Protein content of human right atrium biopsies taken during mitral valve surgery (1 to 368 of 5165)

Right atrial tissue was biopsied from men undergoing open-chest surgery for mitral valve regurgitation caused by mitral valve prolapse, and snap-frozen in the operating room. In these patients the left atrium was dilated but the right atrium was not, and none had a history of atrial fibrillation. The proteins were identified by label-free mass spectrometry after fractionating the peptides.

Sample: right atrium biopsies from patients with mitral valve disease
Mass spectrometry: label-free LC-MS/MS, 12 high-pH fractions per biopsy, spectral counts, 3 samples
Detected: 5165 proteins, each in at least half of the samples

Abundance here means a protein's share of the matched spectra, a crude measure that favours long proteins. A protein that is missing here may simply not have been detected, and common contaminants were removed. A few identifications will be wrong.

| gene | amount (%) |
| --- | --- |
| MYH6 | 4.8 |
| TTN | 2.2 |
| ALB | 2.2 |
| AHNAK | 0.92 |
| ACTC1 | 0.88 |
| MYH7 | 0.84 |
| TPM1 | 0.61 |
| CKM | 0.59 |
| ATP5F1A | 0.52 |
| MB | 0.51 |
| MYBPC3 | 0.46 |
| TF | 0.45 |
| MYL4 | 0.45 |
| ATP5F1B | 0.43 |
| SPTAN1 | 0.42 |
| DMD | 0.42 |
| GAPDH | 0.39 |
| MYH11 | 0.39 |
| VIM | 0.39 |
| DES | 0.38 |
| CKMT2 | 0.36 |
| TNNT2 | 0.35 |
| C3 | 0.35 |
| ALDOA | 0.35 |
| SPTBN1 | 0.33 |
| ATP2A2 | 0.32 |
| MYOM2 | 0.32 |
| FLNC | 0.31 |
| NNT | 0.31 |
| ACO2 | 0.3 |
| MYH9 | 0.3 |
| PLEC | 0.29 |
| SLC25A4 | 0.28 |
| VCL | 0.27 |
| HBA1 | 0.27 |
| MYOM1 | 0.27 |
| PKM | 0.26 |
| HADHA | 0.26 |
| FLNA | 0.26 |
| CRYAB | 0.26 |
| FABP3 | 0.26 |
| TLN1 | 0.25 |
| P0DOX5 | 0.25 |
| PGAM2 | 0.25 |
| HBB | 0.25 |
| NEBL | 0.24 |
| SERPINA1 | 0.24 |
| TUBB4B | 0.23 |
| DYNC1H1 | 0.23 |
| MYL7 | 0.23 |
| IMMT | 0.22 |
| TNNI3 | 0.22 |
| PGK1 | 0.22 |
| TNNC1 | 0.22 |
| OGDH | 0.21 |
| LMNA | 0.21 |
| DSP | 0.21 |
| HSPD1 | 0.21 |
| APOA1 | 0.21 |
| HSPA9 | 0.21 |
| HSP90AA1 | 0.2 |
| FBN1 | 0.2 |
| OBSCN | 0.2 |
| MDH2 | 0.2 |
| MAP4 | 0.2 |
| HSPA5 | 0.19 |
| RYR2 | 0.19 |
| GOT2 | 0.19 |
| ANXA6 | 0.19 |
| IGHG3 | 0.19 |
| HSPA8 | 0.19 |
| LDB3 | 0.18 |
| HK1 | 0.18 |
| PYGB | 0.18 |
| COL6A3 | 0.18 |
| P0DOX7 | 0.18 |
| EZR | 0.18 |
| RPS27A | 0.17 |
| MYH10 | 0.17 |
| CKB | 0.16 |
| ANXA2 | 0.16 |
| GSN | 0.16 |
| IDH2 | 0.16 |
| TUFM | 0.16 |
| NDUFS1 | 0.16 |
| MDH1 | 0.16 |
| PLIN4 | 0.16 |
| ACTN2 | 0.16 |
| DLD | 0.16 |
| PDHA1 | 0.16 |
| VCP | 0.15 |
| UQCRC1 | 0.15 |
| HSPG2 | 0.15 |
| MSN | 0.15 |
| OXCT1 | 0.15 |
| HSPA1A | 0.15 |
| C4A | 0.14 |
| VDAC1 | 0.14 |
| FGA | 0.14 |
| HADHB | 0.14 |
| ACAT1 | 0.14 |
| SDHA | 0.14 |
| LDHB | 0.14 |
| ACADM | 0.14 |
| NACA | 0.14 |
| PFKM | 0.14 |
| TPM2 | 0.14 |
| HP | 0.14 |
| ETFB | 0.14 |
| GPI | 0.13 |
| EEF2 | 0.13 |
| CYCS | 0.13 |
| CSRP3 | 0.13 |
| DECR1 | 0.13 |
| A2M | 0.13 |
| ENO3 | 0.13 |
| HRC | 0.13 |
| HPX | 0.13 |
| LRPPRC | 0.13 |
| ACADVL | 0.12 |
| OPA1 | 0.12 |
| TPI1 | 0.12 |
| ENO1 | 0.12 |
| MYL2 | 0.12 |
| HSP90B1 | 0.12 |
| TUBA4A | 0.12 |
| CFH | 0.12 |
| VDAC2 | 0.12 |
| KTN1 | 0.12 |
| COX6C | 0.11 |
| UQCRC2 | 0.11 |
| CAVIN1 | 0.11 |
| FH | 0.11 |
| TLN2 | 0.11 |
| AIFM1 | 0.11 |
| YWHAE | 0.11 |
| PGM1 | 0.11 |
| HSPB1 | 0.11 |
| DPYSL2 | 0.11 |
| FHL2 | 0.11 |
| ATP5F1C | 0.11 |
| ACAA2 | 0.11 |
| NES | 0.11 |
| SUCLG2 | 0.1 |
| COX4I1 | 0.1 |
| FGB | 0.1 |
| HSDL2 | 0.1 |
| COL14A1 | 0.1 |
| PDLIM5 | 0.1 |
| AGL | 0.1 |
| ATP5PB | 0.1 |
| MYL3 | 0.1 |
| TGM2 | 0.1 |
| XIRP1 | 0.1 |
| PDIA3 | 0.1 |
| SLMAP | 0.1 |
| SERPINC1 | 0.099 |
| PDHB | 0.099 |
| GOT1 | 0.099 |
| EEF1A2 | 0.098 |
| ECHS1 | 0.098 |
| NDUFV1 | 0.097 |
| CAST | 0.097 |
| STIP1 | 0.097 |
| APOA4 | 0.096 |
| CLTC | 0.096 |
| CMYA5 | 0.096 |
| CP | 0.095 |
| ATP5PO | 0.095 |
| SLC25A3 | 0.095 |
| DYSF | 0.095 |
| EHD2 | 0.094 |
| GC | 0.094 |
| PLG | 0.094 |
| PARK7 | 0.094 |
| H1-2 | 0.093 |
| SPTB | 0.093 |
| HADH | 0.093 |
| MYH14 | 0.091 |
| CS | 0.091 |
| HSP90AB1 | 0.09 |
| AK1 | 0.09 |
| ALDH2 | 0.09 |
| TAGLN | 0.09 |
| CALD1 | 0.089 |
| SUCLA2 | 0.089 |
| PRDX1 | 0.089 |
| SDHB | 0.089 |
| NDUFA7 | 0.088 |
| PPIA | 0.088 |
| ALDOC | 0.087 |
| EPB41L2 | 0.087 |
| MAP1B | 0.087 |
| CASQ2 | 0.087 |
| ETFA | 0.086 |
| GLUD1 | 0.086 |
| SUCLG1 | 0.086 |
| ATP1A1 | 0.086 |
| COL6A1 | 0.085 |
| UGP2 | 0.085 |
| KIF5B | 0.084 |
| SLC25A12 | 0.084 |
| TNS1 | 0.084 |
| PDCD6IP | 0.084 |
| NPEPPS | 0.083 |
| AKAP12 | 0.083 |
| P4HB | 0.083 |
| CFL1 | 0.083 |
| ATP5PD | 0.082 |
| KNG1 | 0.082 |
| FHL1 | 0.082 |
| IDH3B | 0.081 |
| ACTN4 | 0.081 |
| IDH3A | 0.08 |
| LMNB2 | 0.08 |
| MYOM3 | 0.079 |
| APOB | 0.079 |
| ADH1B | 0.079 |
| UNC45B | 0.079 |
| ACOT2 | 0.078 |
| ETFDH | 0.078 |
| SRL | 0.078 |
| EEA1 | 0.078 |
| TMOD1 | 0.078 |
| MYO1C | 0.077 |
| CHCHD3 | 0.076 |
| CCT2 | 0.076 |
| ECI2 | 0.076 |
| HNRNPA2B1 | 0.076 |
| TPM3 | 0.076 |
| ACTG1 | 0.076 |
| ECH1 | 0.075 |
| UBA1 | 0.074 |
| ATP5IF1 | 0.074 |
| ME2 | 0.074 |
| NIBAN1 | 0.073 |
| AK2 | 0.073 |
| PRDX6 | 0.073 |
| MAOB | 0.073 |
| CAVIN2 | 0.073 |
| FASN | 0.072 |
| CCT5 | 0.071 |
| SORBS2 | 0.07 |
| MTHFD1 | 0.07 |
| HMGB1 | 0.07 |
| FLNB | 0.07 |
| EIF3A | 0.069 |
| IQGAP1 | 0.069 |
| PHB2 | 0.069 |
| CFB | 0.069 |
| WDR1 | 0.069 |
| NDUFS2 | 0.069 |
| LDHA | 0.068 |
| ACOT9 | 0.068 |
| SMYD1 | 0.067 |
| TTR | 0.067 |
| CYB5R3 | 0.067 |
| GDI2 | 0.066 |
| EPRS1 | 0.066 |
| PAM | 0.066 |
| PFKP | 0.066 |
| HSPA4 | 0.066 |
| IARS2 | 0.066 |
| ANXA5 | 0.066 |
| FABP5 | 0.065 |
| CTNNA1 | 0.065 |
| NDUFA10 | 0.065 |
| ANXA1 | 0.065 |
| PPP2R1A | 0.065 |
| IDH3G | 0.065 |
| NDUFB10 | 0.065 |
| CCT3 | 0.065 |
| CAP1 | 0.064 |
| FGG | 0.064 |
| TACC2 | 0.064 |
| ANK3 | 0.064 |
| AFG3L2 | 0.064 |
| SORBS1 | 0.064 |
| LPP | 0.063 |
| MMUT | 0.063 |
| SYNM | 0.063 |
| CKAP4 | 0.063 |
| COL6A6 | 0.063 |
| RPL4 | 0.063 |
| PKP2 | 0.063 |
| LONP1 | 0.063 |
| ACSL1 | 0.062 |
| CALM1 | 0.062 |
| SPEG | 0.062 |
| CRIP2 | 0.062 |
| ACO1 | 0.062 |
| PGM5 | 0.062 |
| ANXA11 | 0.061 |
| RNH1 | 0.061 |
| CCT8 | 0.061 |
| GATD3 | 0.061 |
| PYGM | 0.061 |
| ATP5F1D | 0.061 |
| HSPE1 | 0.061 |
| CAMK2B | 0.061 |
| DCTN1 | 0.061 |
| VDAC3 | 0.06 |
| ITIH4 | 0.06 |
| VAPA | 0.06 |
| PGAM1 | 0.06 |
| SFPQ | 0.06 |
| RPL5 | 0.06 |
| HNRNPK | 0.06 |
| GPD1L | 0.06 |
| ALDH6A1 | 0.059 |
| CPT2 | 0.059 |
| DNM1L | 0.059 |
| NDUFV2 | 0.059 |
| ITIH2 | 0.059 |
| ALDH7A1 | 0.059 |
| LUM | 0.059 |
| HNRNPU | 0.058 |
| UTRN | 0.058 |
| SERPINB6 | 0.058 |
| COL6A2 | 0.058 |
| MCCC2 | 0.058 |
| PCCA | 0.058 |
| DLST | 0.058 |
| PPP1R12B | 0.058 |
| CALR | 0.058 |
| HUWE1 | 0.058 |
| SEPTIN7 | 0.058 |
| DBT | 0.058 |
| PRKAR1A | 0.058 |
| NONO | 0.058 |
| MLIP | 0.057 |
| NRAP | 0.057 |
| P0DOX8 | 0.057 |
| NIPSNAP2 | 0.057 |
| COX6B1 | 0.057 |
| PEBP1 | 0.057 |
| YWHAZ | 0.057 |
| CANX | 0.057 |
| ACTN1 | 0.057 |
| IGHA1 | 0.056 |
| PABPC4 | 0.056 |
| FBLN2 | 0.056 |
| PHB1 | 0.056 |
| RTN4 | 0.056 |
| PRELP | 0.056 |
| PDLIM1 | 0.056 |
| AK3 | 0.056 |
| PCCB | 0.056 |
| NDUFA12 | 0.056 |
| EHD4 | 0.056 |
| MT-ATP8 | 0.055 |
| XRCC6 | 0.055 |
| NDUFS3 | 0.055 |
| DBI | 0.055 |
| ALDH9A1 | 0.055 |
| CNN1 | 0.054 |
| F2 | 0.054 |
| CAPZB | 0.054 |
| A1BG | 0.054 |
| ACSF2 | 0.054 |
| MYLK3 | 0.054 |
| MCCC1 | 0.054 |
| SLC25A11 | 0.054 |
| NCL | 0.054 |
| CYC1 | 0.053 |
| PRDX2 | 0.053 |
| NDUFB6 | 0.053 |
| COQ8A | 0.053 |

Sarcomere and energy-metabolism proteins lead the list, and the atrial forms stand out: alpha-myosin MYH6 ranks well above the ventricular beta-myosin MYH7, and the atrial light chains MYL4 and MYL7 are both prominent. Albumin, serotransferrin, complement C3, haemoglobin and immunoglobulin come from blood retained in the tissue. Because the ranking rests on spectral counts, very large proteins such as titin and dystrophin score higher than their molar abundance would warrant.